MBTD1 MBT domain-containing protein 1 in Homo sapiens

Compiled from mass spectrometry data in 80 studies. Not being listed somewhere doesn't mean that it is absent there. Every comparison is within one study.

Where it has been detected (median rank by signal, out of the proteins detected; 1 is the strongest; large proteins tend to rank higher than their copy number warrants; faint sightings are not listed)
  embryoid bodies; #2200 of 7200 (1 study)
  medulloblastoma; #3600 of 8200 (1 study)
  NALM-6 cells; #3600 of 8100 (1 study)
  medulloblastoma tumor; #3700 of 8300 (1 study)
  iPSC-derived dopaminergic neurons; #4000 of 8800 (1 study)
  SEM cells; #4200 of 8100 (1 study)
  LNCaP AI cells; #3900 of 6700 (1 study)
  22Rv1 cells; #4100 of 7300 (1 study)
  trophectoderm-like cells; #4500 of 8600 (1 study)
  iPSC-derived neuronal cells; #4200 of 7600 (1 study)
  embryonic stem cells; #4600 of 9000 (3 studies, 4200 to 5500)
  iPSC-derived neural cells; #4500 of 8300 (1 study)
  Merkel cell carcinoma xenograft tumor (Homo sapiens with Mus musculus); #5100 of 11000 (1 study)
  SK-N-BE(2) cells; #4300 of 7600 (1 study)
  D283 Med cells; #4800 of 9600 (1 study)
  induced pluripotent stem cells; #4400 of 7800 (9 studies, middle half 3700 to 5100)
  Jurkat cells; #4600 of 8300 (2 studies)
  SH-SY5Y cells; #4900 of 9400 (5 studies, 4100 to 5900)
  THP-1 cells; #3900 of 6000 (1 study)
  MCF-7 cells; #4400 of 7400 (1 study)
  RKO cells; #4200 of 6500 (2 studies, 4100 to 4200)
  Flp-In T-REx 293 cells; #4800 of 8300 (1 study)
  MV4-11 cells; #4900 of 8400 (2 studies, 4800 to 4900)
  K562 cells; #4700 of 7700 (4 studies, 4200 to 5700)
  iPSC-derived neurons; #5000 of 8100 (2 studies, 4900 to 5100)
  HepG2 cells; #5000 of 7900 (2 studies, 4000 to 5900)
  BT-474 cells; #5000 of 8000 (2 studies, 3800 to 6200)
  HT-29 cells; #5100 of 8300 (2 studies, 4300 to 5900)
  induced neurons; #5000 of 7600 (3 studies, 3900 to 6400)
  MAST109 cells; #5400 of 8700 (1 study)
  JJN-3 cells; #5400 of 8400 (1 study)
  NCI-H929 cells; #5400 of 8500 (1 study)
  HEK293 cells; #5300 of 8100 (3 studies, 4900 to 5800)
  MM.1S cells; #5400 of 8300 (1 study)
  iPSC-derived cardiomyocytes; #6300 of 11000 (1 study)
  HEK293 Flp-In cells; #5500 of 8400 (1 study)
  HEK293T cells; #5700 of 9000 (4 studies, 4300 to 6400)
  MIA PaCa-2 cells; #5900 of 8600 (1 study)
  NCI-H660 cells; #6200 of 9500 (1 study)
  HCT116 cells; #6900 of 11000 (1 study)
  Huh7 cells; #7400 of 11000 (1 study)

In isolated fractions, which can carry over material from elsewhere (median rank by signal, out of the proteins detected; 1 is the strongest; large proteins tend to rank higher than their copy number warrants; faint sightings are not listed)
  Huh7 cells, nucleus; #1200 of 4200 (1 study)

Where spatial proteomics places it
  nucleus; NCI-H2009 cells, iNeurons
  high-density nucleosol, including ribosome; MCF7 cells, U251 cells
  chromatin; A549 cells

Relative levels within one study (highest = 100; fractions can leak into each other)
  biliary tract cancer cell lines 100, endometrium cancer cell lines 72, bone cancer cell lines 68, stomach cancer cell lines 67, down to pleura cancer cell lines 22
  MCF7 cells 100, HCC1187 cells 80, LCC2 cells 75, HCC70 cells 66, down to HCC1937 cells 44
  MCF7 cells 100, CAL-51 cells 76, SUM149PT cells 74, HCC1143 cells 70, down to BT-20 cells 49
  HCC1599 cells 100, HCC2157 cells 63, SUM185PE cells 57, MDA-MB-453 cells 56, down to MDA-MB-231 cells 35
  embryoid bodies 100, induced pluripotent stem cells 93, foreskin fibroblasts 23
  induced pluripotent stem cells 100, RKO cells 55, HT-29 cells 52
  embryoid bodies 100, embryonic stem cells 98, foreskin fibroblasts 36
  fractions of neural stem cells: nucleus 100, whole 36, cytosol 26

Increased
  human HEK293T cells; CerS6-Flag transfection vs empty vector: 2.5-fold (n=4)
  early-stage non-small cell lung cancer tumours; large cell neuroendocrine carcinoma vs adenocarcinoma: 1.7-fold (n=10)
  human MOLM-14 acute myeloid leukemia cells; crenolanib plus HPI-1 combination vs DMSO control: 1.3-fold (n=3)

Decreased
  human Calu-3 lung adenocarcinoma cells; ancestral SARS-CoV-2 (3 days) vs not infected: 1.4-fold (n=3)
  human Calu-3 lung adenocarcinoma cells; alpha variant SARS-CoV-2 (3 days) vs not infected: 1.4-fold (n=3)
  cultured human cells; covalent PIN1 inhibitor CL71 vs DMSO: 1.4-fold (n=2)
  embryoid bodies differentiated from human HS980 embryonic stem cells vs human HS980 embryonic stem cells; embryoid body differentiation vs undifferentiated stem cells: 1.5-fold (n=3)
  human HCT116 cells with auxin-inducible degron-tagged UPF1; auxin-induced UPF1 depletion (24 h) vs DMSO: 1.6-fold (n=4)
  human HEK293 wild-type cells; hypoxia (1% O2, 1 week) vs normoxia (21% O2): 1.6-fold (n=3)
  induced hepatocytes differentiated from human iPSCs in culture vs human induced pluripotent stem cells; induced hepatocytes vs iPSCs, both control: quantified only in iPSC control (n=5)
  H9 human embryonic stem cells differentiating into induced neurons by NGN2 induction; day 2 vs day 0 of neuronal differentiation: 1.4-fold (n=2)
  human iPSC-derived cells carrying doxycycline-inducible NGN2, cultured feeder-free; day 7 of neuronal induction vs undifferentiated iPSCs: 1.9-fold (n=3)
  human iPSC-derived cells carrying doxycycline-inducible NGN2, cultured feeder-free; day 14 of neuronal induction vs undifferentiated iPSCs: 1.9-fold (n=3)
  human iPSC-derived cardiomyocytes; day 60 vs day 5 of maturation, cTnC D65A mutant: 4-fold (n=3)
  human iPSC-derived endothelial cells vs human induced pluripotent stem cells; iPSC-derived endothelial cells (day 21) vs undifferentiated iPSCs: 9.3-fold (n=3)
  human induced pluripotent stem cells differentiated into keratinocytes in culture; day 17 of differentiation vs day 0: 1.6-fold (n=5)
  human KOLF2.1J iPSCs differentiated into neurons in culture; day 14 of neuronal differentiation vs undifferentiated iPSCs: 1.6-fold (n=5)
  human NGN3-inducible iPSC-derived neurons (NGN3m line) differentiated in culture; day 3 vs day 0 of doxycycline-induced NGN3 differentiation: 1.7-fold (n=3)
  human Ff-I01 iPSCs differentiated into hepatocyte-like cells in 2D culture; day 21 of differentiation vs day 0 iPSCs: 4.3-fold (n=3)
  NP-40-soluble proteins of human K562 cells; heat shock (0 h recovery) vs mock shock: 2-fold (n=3)
  NP-40-soluble proteins of human K562 cells; heat shock (1 h recovery) vs mock shock: 1.6-fold (n=3)
  NP-40-soluble proteins of human K562 cells; heat shock (2 h recovery) vs mock shock: 1.7-fold (n=3)
  human LNCaP cells grown in charcoal-stripped serum medium; 10 nM R1881 vs ethanol vehicle: 1.8-fold (n=3)
  human PaTu-8902 pancreatic cancer cells; 5 uM brequinar (7 days) vs DMSO: 1.6-fold (n=3)
  human SH-SY5Y neuroblastoma cells; FT671 vs DMSO, undifferentiated: 1.9-fold (n=3)
  human SK-N-BE2 neuroblastoma cells expressing Cas9; MPP8 knockout vs non-targeting control: quantified only in NTC control (n=3)
  human U251 glioblastoma cells under continuous temozolomide treatment; temozolomide for 6 days vs untreated: 1.8-fold (n=5)

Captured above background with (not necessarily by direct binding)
  anti-HA pull-downs from human HEK293 cells; P44L HA-N-MYC pull-down vs control pull-down: quantified only in P44L N-MYC (n=2)
  streptavidin pull-downs from human HEK293T cells transiently expressing BirA* fusion proteins; BirA*-CoREST1 pull-down vs BirA*-NLS: 2.4-fold (n=3)
  streptavidin pull-downs of biotinylated proteins from human HEK293T cells expressing miniTurbo fusions; ZNF746 miniTurbo pull-down (DMSO) vs NLS-miniTurbo control: 2.6-fold (n=3)
  native mononucleosome chromatin immunoprecipitates from human HEK293T cells; VPS72 antibody IP vs GFP antibody IP: quantified only in VPS72 IP (n=2)
  immunoprecipitates from human U2OS cells; anti-SUMO2/3 IP vs control IgG IP, in SENP3 knockout cells: quantified only in KO SUMO2/3 IP (n=3)

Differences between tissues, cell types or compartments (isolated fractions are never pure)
  Homo sapiens; fibroblasts vs iPSCs: 3.9-fold lower (n=3)
  Homo sapiens; foreskin fibroblasts vs H9 embryonic stem cells: 2.7-fold lower (n=3)
  Homo sapiens HEK293F cells; nuclear fraction vs cytoplasmic fraction: quantified only in nucleus input (n=4)
  Homo sapiens; HT-29 cells vs iPSCs: 1.9-fold lower (n=3)
  Homo sapiens; HUVECs vs iPSCs: quantified only in iPSC (n=3)
  human neural stem cells; nucleus vs whole cell input: 2.7-fold higher (n=4)
  human neural stem cells; nucleus vs cytosol: 3.6-fold higher (n=4)
  Homo sapiens; RKO cells vs iPSCs: 1.8-fold lower (n=3)

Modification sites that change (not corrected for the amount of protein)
  K574 acetylation (Q05BQ5): human HAP1 cells; MS-275 (3 µM, 24 h) vs untreated: 1.4-fold higher (n=3)
  K574 acetylation (Q05BQ5): human HAP1 cells; HDAC2 knockout with catalytically inactive HDAC2 vs wild type: 2.2-fold higher (n=3)
  K69 acetylation (Q05BQ5): human HAP1 cells; HDAC2 knockout with catalytically inactive HDAC2 vs wild type: 1.8-fold higher (n=3)